D-alanyl-D-alanine carboxypeptidase DacA (dacA), Escherichia coli [P0AEB2]

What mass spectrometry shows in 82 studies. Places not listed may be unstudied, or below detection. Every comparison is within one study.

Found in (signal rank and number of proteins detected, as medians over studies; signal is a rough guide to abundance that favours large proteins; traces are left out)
* cultured cells (Escherichia coli with Escherichia virus T7)  rank 250 of 2700 (1 study)
* cultured cells (Escherichia coli with Eggerthella lenta)  rank 200 of 1300 (1 study)
* adhered cells  rank 200 of 1000 (1 study)
* cultured cells (Escherichia coli with Piromyces finnis)  rank 270 of 1600 (1 study)
* cultured cells  rank 330 of 1600 (67 studies, middle half 270 to 410)
* biofilm  rank 440 of 2100 (2 studies)
* cultured cells (Escherichia coli with Escherichia phage hildybeyeler)  rank 470 of 2400 (1 study)
* bdelloplasts (Escherichia coli with Bdellovibrio bacteriovorus)  rank 270 of 670 (1 study)
* SNU-C5 cells (Homo sapiens with Escherichia coli)  rank 5100 of 9100 (1 study)

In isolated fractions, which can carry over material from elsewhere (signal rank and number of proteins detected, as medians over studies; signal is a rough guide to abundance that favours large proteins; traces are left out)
* cultured cells, membrane vesicles, gradient fraction 3  rank 37 of 1600 (1 study)
* cultured cells, membrane vesicles, gradient fraction 4  rank 45 of 2000 (1 study)
* cultured cells, membrane vesicles, gradient fraction 5  rank 47 of 2000 (1 study)
* cultured cells, membrane vesicles, gradient fraction 6  rank 59 of 2000 (1 study)
* cultured cells, membrane vesicles, gradient fraction 2  rank 38 of 760 (1 study)
* cultured cells, membrane vesicles, gradient fraction 7  rank 65 of 2000 (1 study)
* cultured cells, Tris/Triton X-100-soluble fraction  rank 43 of 820 (1 study)
* cultured cells, 20S particles  rank 59 of 1100 (1 study)
* cultured cells, outer membrane  rank 41 of 400 (1 study)
* cultured cells, 40S particles  rank 68 of 1000 (1 study)
* cultured cells, 30S ribosomal particles  rank 69 of 1000 (1 study)
* cultured cells, 50S ribosomal particles  rank 72 of 860 (1 study)
* cultured cells, membrane vesicles, gradient fraction 11  rank 110 of 1900 (1 study)
* cultured cells, membrane vesicles, gradient fraction 8  rank 110 of 2000 (1 study)
* cultured cells, insoluble fraction  rank 130 of 2000 (2 studies, 120 to 140)
* cultured cells, membrane vesicles  rank 120 of 1500 (1 study)
* cultured cells, membranes  rank 150 of 1600 (2 studies, 65 to 240)
* cultured cells, protein aggregates  rank 460 of 2400 (1 study)

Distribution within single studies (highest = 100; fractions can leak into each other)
* fractions of cultured cells: membrane vesicles, gradient fraction 3 100, membrane vesicles, gradient fraction 4 99, membrane vesicles, gradient fraction 5 79, membrane vesicles, gradient fraction 2 77, down to membrane vesicles 41
* fractions of cultured cells: Tris/Triton X-100-soluble fraction 100, Tris/SDS-soluble fraction 2, Tris-soluble fraction 1

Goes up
* periplasmic hGH production (DsbA signal peptide) vs empty vector [Escherichia coli W3110 Δrha cells carrying a rhamnose-inducible expression vector, grown in LB]: 2.3x (n=3)
* periplasmic hGH production (OmpA signal peptide) vs empty vector [Escherichia coli W3110 Δrha cells carrying a rhamnose-inducible expression vector, grown in LB]: 1.5x (n=3)
* 90 min outgrowth vs stationary phase (0 min) [Escherichia coli K-12 cells growing in LB]: 2x (n=2)
* nitroxoline-resistant mutant M1 vs wild type [Escherichia coli ATCC 25922 grown to early stationary phase in Mueller-Hinton broth]: 1.8x (n=4)
* nitroxoline-resistant mutant M10 vs wild type [Escherichia coli ATCC 25922 grown to early stationary phase in Mueller-Hinton broth]: 2.4x (n=4)
* tsp deletion vs wild type [Escherichia coli K-12 MG1655 cells in late stationary phase LB culture]: 2.5x (n=3)
* EPEC-0 infection (2 h) vs uninfected [human SNU-C5 colorectal cancer cells]: 5.9x (n=2)
* EPEC-1 infection (2 h) vs uninfected [human SNU-C5 colorectal cancer cells]: 28x (n=2)
* EPEC-2 infection (2 h) vs uninfected [human SNU-C5 colorectal cancer cells]: 21x (n=2)
* EPEC-1 TirAA infection (2 h) vs uninfected [human SNU-C5 colorectal cancer cells]: 32x (n=2)

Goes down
* exponential phase vs lag phase [OOPS interphase (protein-RNA adducts) from UV-cross-linked Escherichia coli K-12 DH5α cells grown in M9LB medium]: 1.5x (n=3)
* early stationary phase vs exponential phase [OOPS interphase (protein-RNA adducts) from UV-cross-linked Escherichia coli K-12 DH5α cells grown in M9LB medium]: 1.4x (n=3)
* 5x rnpA49 amplification vs rnpA49 parent, both at 40 C [Escherichia coli K-12 MG1655 cultures]: 1.4x (n=2)

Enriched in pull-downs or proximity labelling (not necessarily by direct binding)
* His-tagged SecYEG pull-down vs untagged SecYEG control, without cross-linking [TALON pull-downs of membrane extracts from Escherichia coli BL21 cells overexpressing SecYEG]: 25x (n=4)
* PpiD-SPA pull-down vs control pull-down [anti-FLAG pull-downs of peptidisc-reconstituted membrane proteome from Escherichia coli K-12 cells]: 3.8x (n=6)

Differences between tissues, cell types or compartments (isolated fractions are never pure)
* Tris/Triton X-100-soluble fraction vs Tris-soluble fraction [Escherichia coli K-12 MG1655 cells grown in LB to early stationary phase]: 630x higher (n=3)